# Caenorhabditis elegans RNA helicase (vbh-1) [Q95XY1]

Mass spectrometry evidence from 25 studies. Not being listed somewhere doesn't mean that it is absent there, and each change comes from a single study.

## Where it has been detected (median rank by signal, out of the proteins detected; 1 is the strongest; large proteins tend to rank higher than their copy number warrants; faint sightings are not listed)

- gonad [no. 220 of 2500 (1 study)]
- young adult [no. 490 of 5200 (2 studies, 250 to 740)]
- germline [no. 190 of 720 (1 study)]
- whole animal [no. 510 of 4700 (4 studies, 460 to 1200)]
- whole body [no. 700 of 4700 (5 studies, 520 to 1000)]
- whole organism [no. 710 of 4100 (6 studies, 540 to 1100)]
- embryo [no. 510 of 1900 (1 study)]
- adult worm [no. 620 of 2100 (1 study)]
- intestine [no. 920 of 2100 (1 study)]
- L4 larva [no. 840 of 1700 (1 study)]
- larva [no. 1400 of 3300 (1 study)]

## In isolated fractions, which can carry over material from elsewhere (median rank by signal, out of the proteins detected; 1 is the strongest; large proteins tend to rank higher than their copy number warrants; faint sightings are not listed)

- whole animal, insoluble fraction [no. 270 of 3900 (1 study)]

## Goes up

- whole daf-2(e1370) mutant Caenorhabditis elegans larvae; L3 larvae (exiting dauer) vs dauer larvae: quantified only in L3 larva (n=3)

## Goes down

- single whole adult Caenorhabditis elegans worms; adult day 5 vs adult day 1: 2.3× (n=11)
- whole L1 larvae of Caenorhabditis elegans (wild type N2); UV-B (60 mJ/cm2, 6 h) vs mock treatment: 1.6× (n=5)
- insoluble protein aggregates from Caenorhabditis elegans; day 6 vs day 0, wild type: 2.6× (n=3)
- whole adult C. elegans worms; day 5 vs day 1 of adulthood, wild type: 2.7× (n=4)
- whole adult C. elegans worms; day 15 vs day 1 of adulthood, wild type: 2.1× (n=4)
- whole adult C. elegans worms; daf-2(e1370) vs wild type, both at day 15 of adulthood: 1.8× (n=4)
- whole adult Caenorhabditis elegans worms fed E. coli HT115; adult day 12 vs adult day 2, both control RNAi: 1.7× (n=5)
- whole wild-type Caenorhabditis elegans worms grown on E. coli; metformin (100 mM) vs untreated, in wild-type worms: 1.7× (n=3)

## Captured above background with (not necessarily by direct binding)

- oligo(dT) pull-downs from young adult wild-type Caenorhabditis elegans worms; UV-crosslinked vs non-crosslinked oligo(dT) capture, wild type: 50× (n=2)
- oligo(dT) pull-downs from young adult vhl-1(ok161) mutant Caenorhabditis elegans worms; UV-crosslinked vs non-crosslinked oligo(dT) capture, vhl-1(ok161) mutant: 18× (n=2)

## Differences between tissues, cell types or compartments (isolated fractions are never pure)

- Caenorhabditis elegans; gonad vs intestine, single-worm tissue: 6.1× higher (n=6)
- Caenorhabditis elegans; gonad vs intestine, tissue pooled from five worms: 3.6× higher (n=4)
- Caenorhabditis elegans; gonad vs intestine: 14× higher (n=3)